# Mboat7 Membrane-bound acylglycerophosphatidylinositol O-acyltransferase MBOAT7, Mus musculus [Q8CHK3]

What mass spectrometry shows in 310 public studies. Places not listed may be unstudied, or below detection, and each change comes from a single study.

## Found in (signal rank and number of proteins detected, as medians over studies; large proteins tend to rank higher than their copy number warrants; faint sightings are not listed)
synovial fluid cells	rank 730 of 3100 (1 study)
Hoxb8-derived neutrophils	rank 1000 of 3900 (1 study)
cerebral microvessels	rank 870 of 2300 (1 study)
superior mesenteric artery	rank 930 of 2400 (1 study)
marginal zone B cells	rank 1400 of 4900 (1 study)
splenic marginal zone B cells	rank 1400 of 4900 (1 study)
cultured microglia	rank 1600 of 7000 (1 study)
primary neurons	rank 1900 of 9200 (1 study)
blood myeloid cells	rank 1700 of 6000 (1 study)
medial prefrontal cortex	rank 1100 of 2400 (1 study)
liver-recruited macrophages	rank 1500 of 4600 (1 study)
blood basophils	rank 1400 of 3700 (1 study)
spinal cord macrophages	rank 2200 of 8400 (1 study)
hematopoietic progenitor cells	rank 1900 of 6600 (1 study)
lymph node fibroblastic reticular cells	rank 1300 of 2800 (1 study)
peritoneal macrophages	rank 2000 of 6800 (1 study)
lung neutrophils	rank 1600 of 4000 (2 studies, 1000 to 2200)
circle of Willis	rank 1600 of 4000 (1 study)
CD4+ T cells	rank 2200 of 7100 (6 studies, 1400 to 3600)
intestinal epithelial cells	rank 2200 of 7300 (1 study)
splenic red pulp macrophages	rank 2100 of 6400 (1 study)
alveolar macrophages	rank 1700 of 4000 (1 study)
colon epithelial cells	rank 2300 of 6800 (3 studies, 1700 to 3500)
hypothalamus	rank 2200 of 6200 (6 studies, 1300 to 3500)
adipose tissue	rank 2300 of 6500 (1 study)
naive CD4+ T cells	rank 1800 of 3800 (3 studies, 1100 to 2000)
bone marrow inflammatory monocytes	rank 2400 of 6700 (1 study)
spinal cord stem cell cultures	rank 2600 of 7700 (1 study)
microglia	rank 2300 of 6100 (8 studies, middle half 1900 to 2600)
hippocampal neurons	rank 2500 of 7300 (2 studies, 2400 to 2600)
visceral adipose tissue	rank 2800 of 8700 (1 study)
subcutaneous adipose tissue	rank 2800 of 8700 (1 study)
cerebral cortex	rank 2300 of 5800 (8 studies, middle half 2200 to 2400)
CD8+ T cells	rank 2500 of 7100 (5 studies, 1800 to 4700)
brain endothelial cells	rank 2100 of 4900 (4 studies, 1800 to 2600)
Hepa 1-6 cells	rank 2100 of 4500 (1 study)
cortical neurons	rank 2500 of 6500 (2 studies, 2100 to 2900)
T cells	rank 2400 of 6100 (3 studies, 2300 to 4500)
bone marrow neutrophils	rank 2000 of 4000 (3 studies, 870 to 2200)
peritoneal mast cells	rank 2200 of 4700 (1 study)
pancreatic islets	rank 2900 of 8400 (3 studies, 1700 to 3100)
striatum	rank 2600 of 6700 (4 studies, 2500 to 3800)
brain	rank 2500 of 6000 (25 studies, middle half 2100 to 2900)
corpus callosum	rank 2300 of 5100 (2 studies, 2200 to 2400)
tenocytes	rank 2500 of 6200 (1 study)
primary myoblasts	rank 2100 of 4100 (1 study)
dorsal root ganglion	rank 2900 of 7900 (3 studies, 2800 to 4600)
colon epithelium (Mus musculus with Citrobacter rodentium)	rank 2600 of 6300 (1 study)
spleen	rank 2700 of 6600 (11 studies, middle half 2000 to 3400)
hippocampal CA pyramidal cell layer	rank 2100 of 3800 (1 study)
B cells	rank 2600 of 6000 (3 studies, 1300 to 4300)
cortical astrocytes	rank 2700 of 6500 (1 study)
lung	rank 2700 of 6600 (10 studies, middle half 2200 to 3400)
MH22a cells	rank 2700 of 6300 (1 study)
naive CD8+ T cells	rank 2300 of 4700 (2 studies, 2100 to 2600)
spleen B cells	rank 2600 of 5900 (2 studies, 2300 to 2900)
granulosa cells	rank 1900 of 3200 (1 study)
natural killer cells	rank 2300 of 4600 (1 study)
bone marrow	rank 3000 of 7600 (2 studies, 1800 to 4200)
lineage-negative bone marrow cells	rank 2200 of 4000 (1 study)
AML cells	rank 2600 of 5600 (1 study)
prefrontal cortex	rank 2600 of 5600 (4 studies, 1600 to 3300)
oocytes	rank 2100 of 3700 (1 study)
cortical GFP-negative cells	rank 2400 of 4700 (1 study)
small intestine	rank 2900 of 6900 (1 study)
activated CD4+ T cells	rank 2400 of 4600 (2 studies, 2200 to 2700)
thalamus	rank 3400 of 8800 (1 study)
sciatic nerve	rank 3000 of 7000 (3 studies, 1900 to 3500)
activated B cells	rank 3200 of 7800 (2 studies, 2700 to 3700)
mesangial cells	rank 2100 of 3500 (1 study)
epididymal white adipose tissue	rank 3000 of 6700 (2 studies, 2500 to 3500)
hippocampus	rank 2800 of 5800 (17 studies, middle half 2600 to 3300)
cardiac outflow tract	rank 2900 of 6200 (1 study)
spinal cord neural stem cells	rank 2700 of 5400 (1 study)
LM3 cells	rank 2800 of 5800 (1 study)
calvaria	rank 2500 of 4600 (1 study)
kidney	rank 3000 of 6600 (13 studies, middle half 2600 to 3400)
mast cells	rank 3000 of 6600 (1 study)
brown adipose tissue	rank 2900 of 6000 (5 studies, 1900 to 3800)
pancreatic cancer cells	rank 3200 of 7100 (1 study)
colon	rank 2200 of 3400 (5 studies, 2000 to 3900)
ventral tegmental area	rank 2200 of 3200 (1 study)
lymph node T cells	rank 3200 of 7000 (1 study)
calvarial osteoblasts	rank 2700 of 4800 (1 study)
cytotoxic T cells	rank 3200 of 6700 (4 studies, 2700 to 4500)
liver	rank 3000 of 5700 (41 studies, middle half 2300 to 3400)
bone marrow-derived macrophages	rank 3100 of 6200 (7 studies, 1700 to 4400)
aorta	rank 2600 of 4200 (2 studies, 2200 to 2900)
sublingual gland	rank 2400 of 3900 (1 study)
ileum	rank 3100 of 6100 (1 study)
glomerulus	rank 2600 of 4200 (1 study)
gonadal white adipocytes	rank 3500 of 7600 (1 study)
retina	rank 3000 of 5400 (6 studies, 2400 to 4100)
Ba/F3 cells	rank 3100 of 5700 (1 study)
podocytes	rank 3000 of 5500 (2 studies, 1800 to 4300)
heart left ventricle	rank 2900 of 5100 (2 studies, 2800 to 3000)
submandibular gland	rank 2600 of 3900 (1 study)
forebrain	rank 3600 of 7600 (1 study)
ovary	rank 3400 of 6900 (2 studies, 3300 to 3600)
glomerular endothelial cells	rank 2600 of 4000 (1 study)
distal colon	rank 3200 of 6000 (1 study)
stomach	rank 3600 of 7700 (3 studies, 3300 to 4300)
MIN6 cells	rank 3100 of 5600 (2 studies, 930 to 5300)
hepatoma cells	rank 3900 of 8600 (1 study)
gonadal adipose tissue	rank 3300 of 6400 (1 study)
proximal colon	rank 3200 of 5900 (1 study)
soleus muscle	rank 3000 of 5100 (2 studies, 2500 to 3500)
skin fibroblasts	rank 3100 of 5400 (1 study)
peritoneal exudate cells	rank 2900 of 4700 (1 study)
pancreas	rank 3700 of 7400 (2 studies, 2300 to 5000)
embryonic fibroblasts	rank 3600 of 7200 (8 studies, middle half 2800 to 3700)
kidney tubules	rank 3400 of 6600 (1 study)
cortex	rank 3100 of 5400 (2 studies, 2700 to 3600)
cortico-hippocampal neurons	rank 2600 of 3800 (1 study)
intestine	rank 3800 of 8000 (1 study)
MutuDC cells	rank 3500 of 6400 (1 study)
gastric epithelial cells	rank 2900 of 4400 (1 study)
IMG microglial cells	rank 3800 of 7700 (2 studies, 3700 to 4000)
BV-2 cells	rank 3700 of 7100 (2 studies, 3400 to 4000)
cerebellum	rank 3600 of 6500 (2 studies, 2800 to 4400)
bone marrow monocytes	rank 2900 of 4200 (1 study)
fibroblasts	rank 3500 of 6400 (2 studies, 3300 to 3800)
NSC-34 cells	rank 3600 of 6300 (1 study)
Th2 cells	rank 3800 of 7200 (2 studies, 3300 to 4300)
nucleus accumbens	rank 3300 of 5400 (1 study)
quadriceps muscle	rank 3100 of 4700 (2 studies, 2600 to 3600)
preosteoclasts	rank 3400 of 5600 (1 study)
pancreatic cancer organoids	rank 3300 of 5100 (1 study)
neural retina	rank 3600 of 6200 (2 studies, 3200 to 4000)
paw skin	rank 3800 of 6900 (2 studies, 3800 to 3900)
liver sinusoidal endothelial cells	rank 3700 of 6500 (1 study)
N9 microglia	rank 3700 of 6300 (1 study)
hepatocytes	rank 4000 of 7100 (2 studies, 3700 to 4200)
subcutaneous white adipose tissue	rank 3700 of 6100 (3 studies, 3100 to 4000)
pericytes	rank 3400 of 5000 (1 study)
heart	rank 3800 of 6500 (3 studies, 3100 to 4000)
astrocytes	rank 3900 of 6800 (2 studies, 3400 to 4500)
thymus	rank 4300 of 7900 (2 studies, 3700 to 4900)
small intestine epithelium	rank 3400 of 4900 (1 study)
glomeruli	rank 4800 of 9700 (1 study)
gastruloids	rank 3500 of 5000 (1 study)
NIH-3T3 cells	rank 4100 of 6800 (2 studies, 4000 to 4200)
γδT17 cells	rank 3900 of 6100 (1 study)
testis	rank 4500 of 8400 (3 studies, 3500 to 7200)
kidney glomerulus	rank 4700 of 8800 (1 study)
pelvis	rank 3900 of 6100 (1 study)
C2C12 cells	rank 4300 of 7200 (1 study)
cardiomyocytes	rank 3800 of 5500 (1 study)
femur	rank 4100 of 6200 (1 study)
large intestine	rank 4700 of 7300 (1 study)
muscle stem cells	rank 4600 of 6900 (1 study)
lung fibroblasts	rank 4800 of 7100 (1 study)
embryo head	rank 5000 of 7400 (1 study)
thoracic aorta	rank 5300 of 7900 (1 study)
embryonic stem cells	rank 5200 of 7700 (2 studies, 5000 to 5500)
blood progenitor cells	rank 5600 of 8300 (1 study)

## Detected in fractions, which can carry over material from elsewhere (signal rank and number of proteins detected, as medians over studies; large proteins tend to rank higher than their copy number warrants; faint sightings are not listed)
adipocytes, extracellular vesicles	rank 360 of 1800 (1 study)
brain, extracellular vesicles	rank 450 of 2500 (2 studies, 330 to 560)
bone marrow, membranes	rank 1300 of 8500 (1 study)
cerebral cortex, synaptosomes	rank 1400 of 8100 (1 study)
hippocampus, synaptosomes	rank 1700 of 8100 (1 study)
cerebral cortex, cytosol	rank 1800 of 8200 (1 study)
hippocampus, cytosol	rank 2200 of 7800 (1 study)

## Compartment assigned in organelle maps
endoplasmic reticulum	cortical neurons, primary neurons
endoplasmic reticulum and golgi apparatus	E14TG2a cells

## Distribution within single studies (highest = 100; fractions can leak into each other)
podocytes 100, mesangial cells 63, glomerular endothelial cells 44
cultured microglia 100, microglia 92, BV-2 cells 20
spleen 100, bone marrow 92, brain 87, lung 78, down to large intestine 26
dorsal spinal cord 100, paw skin 44, dorsal root ganglion 36, sciatic nerve 23
fractions of 4T1 cells: 2800 g pellet 100, blebbisomes 43, large extracellular vesicles 25, motile vesicles 12, down to small extracellular vesicles 4

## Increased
Myc knockout vs control [splenic follicular B cells from mice, sorted and activated in culture with anti-IgM and IL-4 for 24 h]: 1.7× (n=3)
CD3/CD28 activation for 24 h vs non-stimulated, empty vector [primary CD4+ T cells from mice transduced with an empty vector]: 1.5× (n=4)
CD3/CD28 activation for 48 h vs non-stimulated, empty vector [primary CD4+ T cells from mice transduced with an empty vector]: 1.9× (n=4)
CYLD-deficient vs wild-type, day 3 of reprogramming [mouse embryonic fibroblasts and early iPSC colonies during reprogramming with Yamanaka factors]: 1.7× (n=3)
CYLD-deficient vs wild-type, day 4 of reprogramming [mouse embryonic fibroblasts and early iPSC colonies during reprogramming with Yamanaka factors]: 1.7× (n=3)
cardiac-specific Cox10 knockout vs wild type [heart of young mice]: 1.3× (n=5)
Rbm20-R636Q homozygous (DCM) vs wild type, both given PBS [hearts of mice]: 1.5× (n=4)
Rbm20 R636Q knock-in vs wild type [NP-40 soluble fraction of left ventricles of 14-17 week old mice]: 1.6× (n=6)
day 4 neutrophils vs day 0 progenitors, control cells [neutrophils differentiated from mouse Hoxb8 cells for 4 days vs mouse Hoxb8 cell-derived progenitors, before differentiation]: 8× (n=3)
NPLC0393 vs no NPLC0393, both with CCl4 [liver of male C57BL/6 mice]: 1.5× (n=3)
hepatocyte-specific Atg7 knockout vs control [cytoplasmic fraction of livers from 3-month-old C57BL/6 mice]: 2.3×
hepatocyte Atg7 knockout with p62 S351A vs control [cytoplasmic fraction of livers from 3-month-old C57BL/6 mice]: 2×
hepatocyte Atg7 knockout with p62 T352A vs control [cytoplasmic fraction of livers from 3-month-old C57BL/6 mice]: 1.9×
IgE, IL-4 and IL-33 vs untreated [cultured primary mouse mast cells]: 2× (n=4)
CpG vs mock [MutuDC dendritic cell line from mouse]: 1.6× (n=3)
postnatal day 5 vs day 2 [oocytes isolated from mouse ovaries]: 1.7× (n=6)
cerulein-induced acute pancreatitis vs sham [pancreas of mice]: 1.7× (n=6)
zygotene vs leptotene spermatocytes [sorted male germ cells from mouse testis]: 3.4× (n=3)
early diplotene vs late pachytene spermatocytes [sorted male germ cells from mouse testis]: 3.7× (n=3)
4 weeks vs 1 week of age [spleen of C57BL/6J mice]: 2× (n=10)
hypoxia vs normoxia, wild type [murine T cells]: 1.8× (n=4)
NHWD870 (4 mg/kg, 3 weeks) vs untreated [testis of six-week-old male C57 mice]: 1.4× (n=3)

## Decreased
LPS + IL-4 stimulation vs naive [primary B cells from mouse lymph nodes, activated in culture]: 2.4× (n=3)
activated vs naive [primary B cells from mouse lymph nodes]: 1.9× (n=3)
LPS and IL-4 (24 h) vs naive [CD19+ B cells sorted from lymph nodes of adult C57BL/6 mice]: 1.6× (n=3)
TLR9 ligand added vs none, in wild-type B cells stimulated with anti-IgM and anti-CD40 [splenic CD23+ B cells from mice, purified and stimulated in vitro]: 1.4× (n=4)
TLR9 ligand added vs none, in Rock1 knockout B cells stimulated with anti-IgM and anti-CD40 [splenic CD23+ B cells from mice, purified and stimulated in vitro]: 1.4× (n=4)
anti-CD40 + IL-4 (40 h) vs naive [B cells purified from lymph nodes of adult C57BL/6 mice]: 2.2× (n=3)
anti-IgM (40 h) vs naive [B cells purified from lymph nodes of adult C57BL/6 mice]: 2.2× (n=3)
anti-IgM + anti-CD40 (40 h) vs naive [B cells purified from lymph nodes of adult C57BL/6 mice]: 2.3× (n=3)
anti-IgM + anti-CD40 + IL-4 (40 h) vs naive [B cells purified from lymph nodes of adult C57BL/6 mice]: 2.4× (n=3)
anti-IgM + IL-4 (40 h) vs naive [B cells purified from lymph nodes of adult C57BL/6 mice]: 2.3× (n=3)
serum/LIF steady state vs 2iL ground state [mouse E14Tg2a embryonic stem cells]: 2.8× (n=3)
2iL to serum/LIF for 1 day vs 2iL [mouse E14Tg2a embryonic stem cells]: 2.8× (n=3)
2iL to serum/LIF for 7 days vs 2iL [mouse E14Tg2a embryonic stem cells]: quantified only in 2iL ground state (n=3)
Slc6a6 (TauT) knockout vs wild type [Lin-negative leukemia stem cells sorted from spleens of leukemic mice]: 1.8× (n=5)
activated (CD11a-positive) vs control (CD11a-negative) CD4+ T cells, in P2rx7 knockout mice [flow-sorted splenic CD4+ T cells from Plasmodium chabaudi-infected mice at day 6 of infection]: 3.1× (n=3)
smooth muscle-specific LRP1 knockout vs wild type [superior mesenteric artery of 14-week-old mice]: 1.7× (n=4)

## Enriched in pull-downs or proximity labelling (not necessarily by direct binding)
PSD95 intrabody-TurboID vs control TurboID, wild-type mice, 6 months [biotinylated proteins captured from hippocampal CA1 pyramidal neurons of mice]: 2.8× (n=4)

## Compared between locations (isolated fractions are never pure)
dorsal spinal cord vs dorsal root ganglia [Mus musculus]: 2.8× higher (n=6)
hippocampus vs cerebral cortex [Mus musculus]: 1.5× lower (n=16)
kidney vs brain [Mus musculus]: 1.3× lower (n=2)
sorted mast cells vs total peritoneal exudate cells [Mus musculus]: 2.3× higher (n=6)
podocytes vs endothelial cells [Mus musculus]: 2.2× higher (n=5)
thymus vs spleen [Mus musculus]: 2× lower (n=3)